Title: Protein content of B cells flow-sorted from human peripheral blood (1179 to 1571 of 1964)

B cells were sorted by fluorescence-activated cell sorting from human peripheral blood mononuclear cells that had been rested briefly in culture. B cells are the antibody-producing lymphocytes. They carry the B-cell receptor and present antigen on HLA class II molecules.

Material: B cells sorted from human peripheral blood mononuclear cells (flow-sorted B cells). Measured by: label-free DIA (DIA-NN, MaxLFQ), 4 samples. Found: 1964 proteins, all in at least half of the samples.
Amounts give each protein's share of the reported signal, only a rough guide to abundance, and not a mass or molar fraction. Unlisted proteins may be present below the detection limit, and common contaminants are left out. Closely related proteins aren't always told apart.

Tyrosine-protein kinase HCK (HCK): 67 ppm, seen in 3 of 4; Signal transducer and activator of transcription 5B (STAT5B): 67 ppm; S-adenosylmethionine synthase isoform type-2 (MAT2A): 67 ppm; Major vault protein (MVP): 67 ppm; Protein transport protein Sec31A (SEC31A): 67 ppm; Zinc finger CCCH-type antiviral protein 1 (ZC3HAV1): 67 ppm; Protein O-GlcNAcase (OGA): 67 ppm; Thymosin beta-4 (TMSB4X): 66 ppm, seen in 3 of 4; Methionine--tRNA ligase, cytoplasmic (MARS1): 66 ppm; U4/U6 small nuclear ribonucleoprotein Prp3 (PRPF3): 66 ppm; Membrane-bound acylglycerophosphatidylinositol O-acyltransferase MBOAT7 (MBOAT7): 66 ppm, seen in 3 of 4; Cleavage and polyadenylation specificity factor subunit 1 (CPSF1): 66 ppm; Engulfment and cell motility protein 1 (ELMO1): 66 ppm; NADH dehydrogenase [ubiquinone] flavoprotein 1, mitochondrial (NDUFV1): 66 ppm, seen in 3 of 4; Serine beta-lactamase-like protein LACTB, mitochondrial (LACTB): 66 ppm; Heterogeneous nuclear ribonucleoprotein Q (SYNCRIP): 66 ppm; Succinate-semialdehyde dehydrogenase, mitochondrial (ALDH5A1): 66 ppm; Protein DDI1 homolog 2 (DDI2): 66 ppm, seen in 3 of 4; Eukaryotic peptide chain release factor GTP-binding subunit ERF3A (GSPT1): 66 ppm; Calumenin (CALU): 66 ppm; Proteasome subunit beta type-7 (PSMB7): 66 ppm; Serpin B8 (SERPINB8): 65 ppm; SWI/SNF-related matrix-associated actin-dependent regulator of chromatin subfamily A member 2 (SMARCA2): 65 ppm; Copper chaperone for superoxide dismutase (CCS): 65 ppm, seen in 3 of 4; Eukaryotic translation initiation factor 2 subunit 2 (EIF2S2): 65 ppm; Multifunctional protein CAD (CAD): 65 ppm, seen in 3 of 4; CGG triplet repeat-binding protein 1 (CGGBP1): 65 ppm; eIF5-mimic protein 2 (BZW1): 64 ppm; NADPH oxidase 2 (CYBB): 64 ppm, seen in 3 of 4; Dolichyl-diphosphooligosaccharide--protein glycosyltransferase subunit STT3A (STT3A): 64 ppm.
NADH dehydrogenase [ubiquinone] 1 beta subcomplex subunit 10 (NDUFB10): 64 ppm; Cytochrome c oxidase subunit 5A, mitochondrial (COX5A): 64 ppm; Mitochondrial antiviral-signaling protein (MAVS): 64 ppm; BRISC complex subunit Abraxas 2 (ABRAXAS2): 64 ppm; Polymerase delta-interacting protein 3 (POLDIP3): 63 ppm; General vesicular transport factor p115 (USO1): 63 ppm; Small nuclear ribonucleoprotein-associated proteins B and B' (SNRPB/SNRPN): 63 ppm; Mucin-like protein 1 (MUCL1): 63 ppm, seen in 3 of 4; SNW domain-containing protein 1 (SNW1): 63 ppm; Protein transport protein Sec23B (SEC23B): 63 ppm; YLP motif-containing protein 1 (YLPM1): 63 ppm; Mannosyl-oligosaccharide glucosidase (MOGS): 62 ppm; Eukaryotic translation initiation factor 4 gamma 1 (EIF4G1): 62 ppm; Palmitoyl-protein thioesterase 1 (PPT1): 62 ppm; Zinc finger CCHC domain-containing protein 8 (ZCCHC8): 62 ppm; MOB kinase activator 1B (MOB1B/MOB1A): 62 ppm, seen in 3 of 4; Lon protease homolog, mitochondrial (LONP1): 62 ppm; Guanylate-binding protein 1 (GBP1): 62 ppm; SH3 domain-binding protein 1 (SH3BP1): 62 ppm; Serine--tRNA ligase, mitochondrial (SARS2): 62 ppm; B-cell scaffold protein with ankyrin repeats (BANK1): 62 ppm; RNA-binding protein RO60 (RO60): 62 ppm; Cleavage stimulation factor subunit 2 (CSTF2): 61 ppm; Serpin B7 (SERPINB7): 61 ppm; Protein S100-A11 (S100A11): 61 ppm; Replication factor C subunit 2 (RFC2): 61 ppm; Phosphatidate cytidylyltransferase 2 (CDS2): 61 ppm, seen in 3 of 4; Lysophospholipase D GDPD3 (GDPD3): 61 ppm; Centrosomal protein of 41 kDa (CEP41): 61 ppm, seen in 3 of 4; Abl interactor 1 (ABI1): 61 ppm.
DNA-directed RNA polymerase II subunit RPB3 (POLR2C): 61 ppm; Nck-associated protein 1-like (NCKAP1L): 60 ppm, seen in 3 of 4; Adenosine 5'-monophosphoramidase HINT2 (HINT2): 60 ppm, seen in 3 of 4; Ribosomal RNA small subunit methyltransferase NEP1 (EMG1): 60 ppm, seen in 3 of 4; Translationally-controlled tumor protein (TPT1): 60 ppm, seen in 3 of 4; Transformer-2 protein homolog alpha (TRA2A): 60 ppm; Coiled-coil domain-containing protein 6 (CCDC6): 60 ppm, seen in 3 of 4; Actin-related protein 2/3 complex subunit 5-like protein (ARPC5L): 60 ppm, seen in 3 of 4; Protein PRRC2C (PRRC2C): 60 ppm; N-alpha-acetyltransferase 10 (NAA10): 60 ppm; UBX domain-containing protein 1 (UBXN1): 60 ppm, seen in 3 of 4; Heme-binding protein 1 (HEBP1): 59 ppm, seen in 3 of 4; Amidophosphoribosyltransferase (PPAT): 59 ppm, seen in 3 of 4; Xaa-Pro aminopeptidase 1 (XPNPEP1): 59 ppm; Unconventional myosin-If (MYO1F): 59 ppm; Probable ATP-dependent RNA helicase DDX6 (DDX6): 59 ppm; U4/U6 small nuclear ribonucleoprotein Prp4 (PRPF4): 59 ppm; Crk-like protein (CRKL): 59 ppm; Methionine adenosyltransferase 2 subunit beta (MAT2B): 59 ppm; Endoplasmic reticulum aminopeptidase 1 (ERAP1): 59 ppm; Cytochrome b-245 light chain (CYBA): 59 ppm, seen in 2 of 4; CCR4-NOT transcription complex subunit 1 (CNOT1): 59 ppm; E3 ubiquitin/ISG15 ligase TRIM25 (TRIM25): 59 ppm; Zinc finger Ran-binding domain-containing protein 2 (ZRANB2): 58 ppm; Stalled ribosome sensor GCN1 (GCN1): 58 ppm; Interferon-induced GTP-binding protein Mx2 (MX2): 58 ppm; SAM and SH3 domain-containing protein 3 (SASH3): 58 ppm, seen in 3 of 4; Protein phosphatase 1G (PPM1G): 58 ppm; Alanine--tRNA ligase, cytoplasmic (AARS1): 58 ppm; Peptidyl-prolyl cis-trans isomerase H (PPIH): 57 ppm.
DNA fragmentation factor subunit alpha (DFFA): 57 ppm; Acyl-protein thioesterase 2 (LYPLA2): 57 ppm; Leukocyte-associated immunoglobulin-like receptor 1 (LAIR1): 57 ppm, seen in 3 of 4; AP-2 complex subunit mu (AP2M1): 57 ppm; Band 4.1-like protein 2 (EPB41L2): 57 ppm; Transcription elongation factor SPT5 (SUPT5H): 57 ppm; Omega-amidase NIT2 (NIT2): 57 ppm; Nuclear factor of activated T-cells, cytoplasmic 2 (NFATC2): 56 ppm, seen in 3 of 4; Golgi resident protein GCP60 (ACBD3): 56 ppm; U4/U6 small nuclear ribonucleoprotein Prp31 (PRPF31): 56 ppm; GMP reductase 2 (GMPR2): 56 ppm, seen in 3 of 4; 26S proteasome non-ATPase regulatory subunit 8 (PSMD8): 56 ppm, seen in 3 of 4; Pancreatic alpha-amylase (AMY2A): 56 ppm; Vacuolar protein sorting-associated protein 35 (VPS35): 56 ppm; Dynactin subunit 1 (DCTN1): 55 ppm; Beta-hexosaminidase subunit beta (HEXB): 55 ppm, seen in 3 of 4; Adenylosuccinate synthetase isozyme 2 (ADSS2): 55 ppm; B-cell differentiation antigen CD72 (CD72): 55 ppm; Succinate--CoA ligase [ADP-forming] subunit beta, mitochondrial (SUCLA2): 55 ppm; Transcriptional repressor p66-beta (GATAD2B): 55 ppm; Apolipoprotein D (APOD): 55 ppm, seen in 3 of 4; 26S proteasome non-ATPase regulatory subunit 12 (PSMD12): 55 ppm; DNA replication licensing factor MCM3 (MCM3): 55 ppm; MARCKS-related protein (MARCKSL1): 55 ppm; Ubiquilin-1 (UBQLN1): 55 ppm, seen in 3 of 4; Sodium/potassium-transporting ATPase subunit alpha-1 (ATP1A1): 55 ppm; Clathrin light chain A (CLTA): 55 ppm, seen in 3 of 4; Lysosomal membrane ascorbate-dependent ferrireductase CYB561A3 (CYB561A3): 54 ppm, seen in 3 of 4; Ras-related protein Rab-1A (RAB1A): 54 ppm; Huntingtin-interacting protein 1-related protein (HIP1R): 54 ppm.
Protein Niban 2 (NIBAN2): 54 ppm, seen in 2 of 4; Alpha-soluble NSF attachment protein (NAPA): 54 ppm; Tubulin--tyrosine ligase-like protein 12 (TTLL12): 54 ppm, seen in 3 of 4; Annexin A1 (ANXA1): 54 ppm, seen in 3 of 4; ATP synthase F(0) complex subunit e, mitochondrial (ATP5ME): 54 ppm; AP-3 complex subunit beta-1 (AP3B1): 54 ppm; ATP-dependent RNA helicase DDX19A (DDX19A/DDX19B): 54 ppm; DnaJ homolog subfamily B member 11 (DNAJB11): 54 ppm; Sister chromatid cohesion protein PDS5 homolog A (PDS5A): 54 ppm; Antigen peptide transporter 2 (TAP2): 53 ppm, seen in 3 of 4; Dehydrogenase/reductase SDR family member 1 (DHRS1): 53 ppm; Protein SON (SON): 53 ppm, seen in 3 of 4; DNA-directed RNA polymerase II subunit RPB1 (POLR2A): 53 ppm; Apoptosis regulator BAX (BAX): 53 ppm, seen in 3 of 4; 5'-3' exoribonuclease 2 (XRN2): 53 ppm; MICOS complex subunit MIC27 (APOOL): 52 ppm; Tumor susceptibility gene 101 protein (TSG101): 52 ppm, seen in 3 of 4; Septin-2 (SEPTIN2): 52 ppm; G protein-coupled receptor kinase 6 (GRK6): 52 ppm; LRP chaperone MESD (MESD): 52 ppm; V-type proton ATPase subunit S1 (ATP6AP1): 52 ppm, seen in 2 of 4; Membrane-associated progesterone receptor component 2 (PGRMC2): 52 ppm; FYN-binding protein 1 (FYB1): 52 ppm, seen in 2 of 4; COP9 signalosome complex subunit 1 (GPS1): 52 ppm, seen in 3 of 4; Kinectin (KTN1): 52 ppm; Malonate--CoA ligase ACSF3, mitochondrial (ACSF3): 52 ppm, seen in 3 of 4; Cullin-4B (CUL4B): 51 ppm, seen in 3 of 4; Enolase-phosphatase E1 (ENOPH1): 51 ppm; Heterogeneous nuclear ribonucleoprotein H2 (HNRNPH2): 51 ppm; Ras-related protein Rab-35 (RAB35): 51 ppm, seen in 3 of 4.
N-myc-interactor (NMI): 51 ppm; Very-long-chain 3-oxoacyl-CoA reductase (HSD17B12): 51 ppm; Rho GTPase-activating protein 9 (ARHGAP9): 51 ppm; NEDD8-conjugating enzyme Ubc12 (UBE2M): 51 ppm, seen in 3 of 4; Lipopolysaccharide-responsive and beige-like anchor protein (LRBA): 50 ppm; Transmembrane protein 205 (TMEM205): 50 ppm; TIP41-like protein (TIPRL): 50 ppm, seen in 3 of 4; Exportin-7 (XPO7): 50 ppm, seen in 3 of 4; Trifunctional purine biosynthetic protein adenosine-3 (GART): 50 ppm; Guanine nucleotide-binding protein G(s) subunit alpha isoforms XLas (GNAS): 50 ppm; Cleavage stimulation factor subunit 3 (CSTF3): 50 ppm; Zinc finger protein ubi-d4 (DPF2): 49 ppm; Growth hormone-inducible transmembrane protein (GHITM): 49 ppm; Leucine-rich repeat-containing protein 59 (LRRC59): 49 ppm; GMP synthase [glutamine-hydrolyzing] (GMPS): 49 ppm; Flap endonuclease 1 (FEN1): 49 ppm; ATP-dependent RNA helicase DDX3X (DDX3X): 49 ppm; Isovaleryl-CoA dehydrogenase, mitochondrial (IVD): 49 ppm; Diacylglycerol kinase alpha (DGKA): 49 ppm, seen in 3 of 4; Prolow-density lipoprotein receptor-related protein 1 (LRP1): 49 ppm, seen in 2 of 4; Tryptophan--tRNA ligase, cytoplasmic (WARS1): 49 ppm, seen in 3 of 4; Mini-chromosome maintenance complex-binding protein (MCMBP): 49 ppm, seen in 3 of 4; Ubiquitin-associated protein 2-like (UBAP2L): 49 ppm; Serine/threonine-protein kinase Nek9 (NEK9): 49 ppm; Adenylosuccinate lyase (ADSL): 48 ppm; Telomeric repeat-binding factor 2-interacting protein 1 (TERF2IP): 48 ppm; NADH dehydrogenase [ubiquinone] iron-sulfur protein 4, mitochondrial (NDUFS4): 48 ppm, seen in 3 of 4; Ras-related protein Rab-7L1 (RAB29): 48 ppm, seen in 3 of 4; Nucleobindin-1 (NUCB1): 48 ppm; Deaminated glutathione amidase (NIT1): 48 ppm, seen in 3 of 4.
Ribosome-binding protein 1 (RRBP1): 48 ppm; 2-oxoisovalerate dehydrogenase subunit alpha, mitochondrial (BCKDHA): 48 ppm, seen in 3 of 4; Charged multivesicular body protein 6 (CHMP6): 48 ppm, seen in 3 of 4; Pre-mRNA-processing factor 40 homolog A (PRPF40A): 48 ppm; WASH complex subunit 2A (WASHC2A/WASHC2C): 48 ppm; Signal recognition particle subunit SRP72 (SRP72): 48 ppm; La-related protein 1 (LARP1): 48 ppm; UDP-glucose 6-dehydrogenase (UGDH): 48 ppm; Signal recognition particle receptor subunit beta (SRPRB): 48 ppm; Protein FRG1 (FRG1): 48 ppm; Phosphatidylinositol transfer protein beta isoform (PITPNB): 48 ppm, seen in 3 of 4; ADP-dependent glucokinase (ADPGK): 47 ppm, seen in 2 of 4; 26S proteasome non-ATPase regulatory subunit 1 (PSMD1): 47 ppm; OTU domain-containing protein 4 (OTUD4): 47 ppm; 4'-phosphopantetheine phosphatase (PANK4): 47 ppm, seen in 3 of 4; 26S proteasome non-ATPase regulatory subunit 6 (PSMD6): 47 ppm; Negative elongation factor A (NELFA): 47 ppm, seen in 3 of 4; Vacuolar protein sorting-associated protein 4B (VPS4B): 47 ppm; ATPase family AAA domain-containing protein 3A (ATAD3A): 47 ppm; Thioredoxin domain-containing protein 17 (TXNDC17): 47 ppm; [F-actin]-monooxygenase MICAL1 (MICAL1): 47 ppm; Heat shock protein 105 kDa (HSPH1): 46 ppm; DNA-binding protein RFX5 (RFX5): 46 ppm; Tubulin beta-6 chain (TUBB6): 46 ppm; Nuclear pore complex protein Nup107 (NUP107): 46 ppm; Lysophospholipase-like protein 1 (LYPLAL1): 46 ppm; Eukaryotic peptide chain release factor subunit 1 (ETF1): 46 ppm, seen in 3 of 4; Mitogen-activated protein kinase 13 (MAPK13): 46 ppm, seen in 3 of 4; L-selectin (SELL): 46 ppm; 5'-nucleotidase (NT5E): 46 ppm.
Dual specificity mitogen-activated protein kinase kinase 2 (MAP2K2): 46 ppm; Small ribosomal subunit protein eS24 (RPS24): 46 ppm, seen in 3 of 4; Bone marrow proteoglycan (PRG2): 46 ppm; Cytosolic Fe-S cluster assembly factor NUBP1 (NUBP1): 46 ppm, seen in 3 of 4; Methylosome protein WDR77 (WDR77): 46 ppm; Proteasome subunit beta type-5 (PSMB5): 46 ppm; Ubiquitin-like FUBI-ribosomal protein eS30 fusion protein (FAU): 46 ppm, seen in 2 of 4; Rap1 GTPase-GDP dissociation stimulator 1 (RAP1GDS1): 45 ppm; Dedicator of cytokinesis protein 11 (DOCK11): 45 ppm, seen in 3 of 4; Eukaryotic translation initiation factor 5B (EIF5B): 45 ppm; Haloacid dehalogenase-like hydrolase domain-containing 5 (HDHD5): 45 ppm, seen in 3 of 4; Protein kinase C delta type (PRKCD): 45 ppm, seen in 3 of 4; Tyrosine-protein kinase Lck (LCK): 45 ppm; Dolichyl-diphosphooligosaccharide--protein glycosyltransferase 48 kDa subunit (DDOST): 45 ppm; Double-strand-break repair protein rad21 homolog (RAD21): 44 ppm; Ras-related protein Rab-18 (RAB18): 44 ppm, seen in 3 of 4; Gamma-enolase (ENO2): 44 ppm; Sterile alpha motif domain-containing protein 9 (SAMD9): 44 ppm; SH2/SH3 adapter protein NCK1 (NCK1): 44 ppm; Ubiquitin carboxyl-terminal hydrolase 9X (USP9X): 44 ppm; Signal recognition particle subunit SRP68 (SRP68): 44 ppm; Polypyrimidine tract-binding protein 3 (PTBP3): 44 ppm, seen in 3 of 4; Serpin B6 (SERPINB6): 44 ppm; Protein phosphatase 1B (PPM1B): 43 ppm; Stromal interaction molecule 1 (STIM1): 43 ppm; Transcription elongation factor SPT6 (SUPT6H): 43 ppm, seen in 3 of 4; Bifunctional coenzyme A synthase (COASY): 43 ppm, seen in 3 of 4; Protein phosphatase 1F (PPM1F): 43 ppm, seen in 3 of 4; Exosome complex exonuclease RRP44 (DIS3): 43 ppm; Exportin-1 (XPO1): 42 ppm, seen in 3 of 4.
Signal recognition particle subunit SRP54 (SRP54): 42 ppm; CD2 antigen cytoplasmic tail-binding protein 2 (CD2BP2): 42 ppm; Four and a half LIM domains protein 1 (FHL1): 42 ppm; Tyrosine-protein phosphatase non-receptor type 1 (PTPN1): 42 ppm, seen in 3 of 4; Mitochondrial carnitine/acylcarnitine carrier protein (SLC25A20): 42 ppm; Myeloid leukemia factor 2 (MLF2): 42 ppm, seen in 3 of 4; [Pyruvate dehydrogenase [acetyl-transferring]]-phosphatase 1, mitochondrial (PDP1): 42 ppm; Coatomer subunit beta (COPB1): 42 ppm; Nuclear pore complex protein Nup133 (NUP133): 42 ppm; Cullin-3 (CUL3): 42 ppm; NIF3-like protein 1 (NIF3L1): 42 ppm; Acyl-coenzyme A thioesterase 13 (ACOT13): 42 ppm, seen in 3 of 4; Protein phosphatase 1 regulatory subunit 12A (PPP1R12A): 41 ppm; Protein O-mannosyl-transferase TMTC3 (TMTC3): 41 ppm, seen in 3 of 4; RAS protein activator like-3 (RASAL3): 41 ppm, seen in 3 of 4; Signal transducer and activator of transcription 6 (STAT6): 41 ppm; Serine-protein kinase ATM (ATM): 41 ppm; Glycylpeptide N-tetradecanoyltransferase 1 (NMT1): 41 ppm; Superkiller complex protein 8 (SKIC8): 41 ppm, seen in 3 of 4; Protein farnesyltransferase/geranylgeranyltransferase type-1 subunit alpha (FNTA): 41 ppm, seen in 2 of 4; Myosin-2 (MYH2): 41 ppm; Ran-binding protein 3 (RANBP3): 41 ppm; DNA methyltransferase 1-associated protein 1 (DMAP1): 41 ppm, seen in 3 of 4; Beta-actin-like protein 2 (ACTBL2): 41 ppm; Choline-phosphate cytidylyltransferase A (PCYT1A): 41 ppm, seen in 3 of 4; Phosphoribosylformylglycinamidine synthase (PFAS): 41 ppm, seen in 3 of 4; Caprin-1 (CAPRIN1): 40 ppm; Ubiquilin-2 (UBQLN2): 40 ppm, seen in 3 of 4; AP2-associated protein kinase 1 (AAK1): 40 ppm, seen in 2 of 4; THO complex subunit 6 (THOC6): 40 ppm.
Mitochondrial import inner membrane translocase subunit TIM50 (TIMM50): 40 ppm, seen in 3 of 4; DNA repair protein RAD50 (RAD50): 40 ppm; Small glutamine-rich tetratricopeptide repeat-containing protein alpha (SGTA): 40 ppm, seen in 3 of 4; Microtubule-associated protein RP/EB family member 2 (MAPRE2): 40 ppm; Oligoribonuclease, mitochondrial (REXO2): 40 ppm, seen in 3 of 4; Zinc finger CCCH domain-containing protein 11A (ZC3H11A): 39 ppm; Kinesin-1 heavy chain (KIF5B): 39 ppm; Phosphatidylinositol 3-kinase regulatory subunit alpha (PIK3R1): 39 ppm; Methylmalonate-semialdehyde/malonate-semialdehyde dehydrogenase [acylating], mitochondrial (ALDH6A1): 39 ppm; 2',5'-phosphodiesterase 12 (PDE12): 39 ppm; Integrin alpha-M (ITGAM): 39 ppm; Galactokinase (GALK1): 39 ppm, seen in 3 of 4; Telomeric repeat-binding factor 2 (TERF2): 39 ppm; Pro-cathepsin H (CTSH): 38 ppm; Short/branched chain specific acyl-CoA dehydrogenase, mitochondrial (ACADSB): 38 ppm; Dehydrogenase/reductase SDR family member 4 (DHRS4): 38 ppm, seen in 3 of 4; Protein phosphatase 1A (PPM1A): 38 ppm, seen in 3 of 4; WD repeat-containing protein 5 (WDR5): 38 ppm, seen in 3 of 4; Rho guanine nucleotide exchange factor 2 (ARHGEF2): 38 ppm, seen in 3 of 4; Vacuolar protein sorting-associated protein 16 homolog (VPS16): 38 ppm; Nuclear cap-binding protein subunit 3 (NCBP3): 38 ppm; CTP synthase 1 (CTPS1): 38 ppm; Mitogen-activated protein kinase 3 (MAPK3): 38 ppm; F-box-like/WD repeat-containing protein TBL1XR1 (TBL1XR1): 38 ppm, seen in 3 of 4; Serine/threonine-protein phosphatase 2A catalytic subunit beta isoform (PPP2CB/PPP2CA): 38 ppm, seen in 3 of 4; Epidermal growth factor receptor substrate 15 (EPS15): 38 ppm, seen in 3 of 4; Sec1 family domain-containing protein 1 (SCFD1): 38 ppm; WD repeat-containing protein 91 (WDR91): 38 ppm; Protein transport protein Sec23A (SEC23A): 37 ppm; UMP-CMP kinase (CMPK1): 37 ppm, seen in 3 of 4.
Rho GTPase-activating protein 15 (ARHGAP15): 37 ppm; ATP-dependent Clp protease proteolytic subunit, mitochondrial (CLPP): 37 ppm, seen in 3 of 4; Synaptotagmin-like protein 1 (SYTL1): 37 ppm; Ataxin-10 (ATXN10): 37 ppm; Plasminogen activator inhibitor 2 (SERPINB2): 37 ppm, seen in 2 of 4; Ubiquitin carboxyl-terminal hydrolase 10 (USP10): 37 ppm, seen in 3 of 4; Ubiquitin-conjugating enzyme E2 K (UBE2K): 37 ppm; Methylcrotonoyl-CoA carboxylase beta chain, mitochondrial (MCCC2): 37 ppm; RNA-binding protein FXR1 (FXR1): 36 ppm, seen in 3 of 4; RNA-binding protein 10 (RBM10): 36 ppm; Peflin (PEF1): 36 ppm, seen in 2 of 4; NADH dehydrogenase [ubiquinone] iron-sulfur protein 7, mitochondrial (NDUFS7): 36 ppm; DNA replication licensing factor MCM6 (MCM6): 36 ppm, seen in 2 of 4; Aspartate--tRNA ligase, mitochondrial (DARS2): 36 ppm, seen in 3 of 4; Symplekin (SYMPK): 36 ppm; Isoleucine--tRNA ligase, cytoplasmic (IARS1): 36 ppm; Dihydropteridine reductase (QDPR): 36 ppm, seen in 3 of 4; Leukocyte immunoglobulin-like receptor subfamily B member 1 (LILRB1): 36 ppm, seen in 3 of 4; Dolichol-phosphate mannosyltransferase subunit 1 (DPM1): 36 ppm, seen in 3 of 4; Cathepsin B (CTSB): 36 ppm; Clusterin (CLU): 36 ppm, seen in 3 of 4; Pre-mRNA-splicing regulator WTAP (WTAP): 36 ppm; Secernin-1 (SCRN1): 35 ppm; Striatin (STRN): 35 ppm; Caspase-1 (CASP1): 35 ppm; Alpha-1-antichymotrypsin (SERPINA3): 35 ppm; Ferritin light chain (FTL): 35 ppm, seen in 3 of 4; Scaffold attachment factor B2 (SAFB2): 35 ppm; Proto-oncogene vav (VAV1): 35 ppm; 26S proteasome non-ATPase regulatory subunit 9 (PSMD9): 35 ppm.
Echinoderm microtubule-associated protein-like 3 (EML3): 35 ppm; FLYWCH family member 2 (FLYWCH2): 35 ppm; Engulfment and cell motility protein 2 (ELMO2): 35 ppm; SH3 domain-containing kinase-binding protein 1 (SH3KBP1): 34 ppm; Microfibrillar-associated protein 1 (MFAP1): 34 ppm; Diphosphoinositol polyphosphate phosphohydrolase 1 (NUDT3): 34 ppm, seen in 3 of 4; Importin-5 (IPO5): 34 ppm; Protein EVI2B (EVI2B): 34 ppm; Programmed cell death protein 6 (PDCD6): 34 ppm, seen in 3 of 4; Proto-oncogene c-Rel (REL): 34 ppm; Hydroxymethylglutaryl-CoA lyase, mitochondrial (HMGCL): 34 ppm; Enoyl-CoA delta isomerase 1, mitochondrial (ECI1): 34 ppm, seen in 3 of 4; ATP-dependent RNA helicase DDX42 (DDX42): 33 ppm, seen in 3 of 4; CDK5 regulatory subunit-associated protein 3 (CDK5RAP3): 33 ppm; Selenocysteine-specific elongation factor (EEFSEC): 33 ppm; Forkhead box protein K1 (FOXK1): 33 ppm; WD repeat-containing protein 37 (WDR37): 33 ppm; Nuclear pore complex protein Nup214 (NUP214): 33 ppm, seen in 3 of 4; Platelet endothelial cell adhesion molecule (PECAM1): 33 ppm, seen in 3 of 4; CD2-associated protein (CD2AP): 33 ppm; Kynurenine 3-monooxygenase (KMO): 33 ppm; Bone marrow stromal antigen 2 (BST2): 33 ppm, seen in 2 of 4; UDP-N-acetylglucosamine--peptide N-acetylglucosaminyltransferase 110 kDa subunit (OGT): 33 ppm; Large ribosomal subunit protein eL32 (RPL32): 33 ppm, seen in 3 of 4; Phospholipase A-2-activating protein (PLAA): 33 ppm; Serine/arginine-rich splicing factor 5 (SRSF5): 33 ppm, seen in 3 of 4; Kinesin-like protein KIF2A (KIF2A): 32 ppm, seen in 3 of 4; Tyrosine-protein kinase Fgr (FGR): 32 ppm, seen in 3 of 4; H/ACA ribonucleoprotein complex subunit 1 (GAR1): 32 ppm; Transducin-like enhancer protein 3 (TLE3): 32 ppm.
Glutathione synthetase (GSS): 32 ppm; MOB kinase activator 3A (MOB3A): 32 ppm; 26S proteasome non-ATPase regulatory subunit 5 (PSMD5): 32 ppm; Coronin-1C (CORO1C): 32 ppm, seen in 3 of 4; Eukaryotic translation initiation factor 3 subunit M (EIF3M): 32 ppm; CUGBP Elav-like family member 2 (CELF2): 32 ppm, seen in 3 of 4; AP-3 complex subunit delta-1 (AP3D1): 32 ppm, seen in 3 of 4; Dynein light chain 2, cytoplasmic (DYNLL2): 31 ppm, seen in 3 of 4; WD repeat-containing protein 18 (WDR18): 31 ppm; Thymocyte nuclear protein 1 (THYN1): 31 ppm, seen in 3 of 4; ETS-related transcription factor Elf-1 (ELF1): 31 ppm, seen in 3 of 4; Rho-associated protein kinase 1 (ROCK1): 31 ppm; Short-chain specific acyl-CoA dehydrogenase, mitochondrial (ACADS): 31 ppm, seen in 3 of 4; 1,4-alpha-glucan-branching enzyme (GBE1): 31 ppm; Cysteine and glycine-rich protein 1 (CSRP1): 31 ppm; Phospholipase B-like 1 (PLBD1): 31 ppm; Gamma-soluble NSF attachment protein (NAPG): 31 ppm, seen in 3 of 4; Nuclear factor NF-kappa-B p100 subunit (NFKB2): 31 ppm; N-acetylneuraminate-9-phosphate synthase (NANS): 31 ppm, seen in 3 of 4; Ras-related protein Rab-8A (RAB8A): 31 ppm; Pseudouridylate synthase 1 homolog (PUS1): 31 ppm, seen in 3 of 4; Mitochondrial-processing peptidase subunit beta (PMPCB): 31 ppm; Tripeptidyl-peptidase 2 (TPP2): 30 ppm; NADH dehydrogenase [ubiquinone] 1 alpha subcomplex subunit 9, mitochondrial (NDUFA9): 30 ppm, seen in 3 of 4; Coiled-coil domain-containing protein 124 (CCDC124): 30 ppm; DNA replication licensing factor MCM5 (MCM5): 30 ppm, seen in 3 of 4; Inositol 1,4,5-trisphosphate-gated calcium channel ITPR1 (ITPR1): 30 ppm; Glucosamine-6-phosphate deaminase 2 (GNPDA2): 30 ppm, seen in 2 of 4; DNA-directed RNA polymerases I, II, and III subunit RPABC3 (POLR2H): 30 ppm, seen in 3 of 4; mRNA export factor RAE1 (RAE1): 29 ppm.
Guanosine-3',5'-bis(diphosphate) 3'-pyrophosphohydrolase MESH1 (HDDC3): 29 ppm, seen in 2 of 4; Protein phosphatase inhibitor 2 (PPP1R2): 29 ppm, seen in 3 of 4; Large ribosomal subunit protein eL20 (RPL18A): 29 ppm, seen in 3 of 4.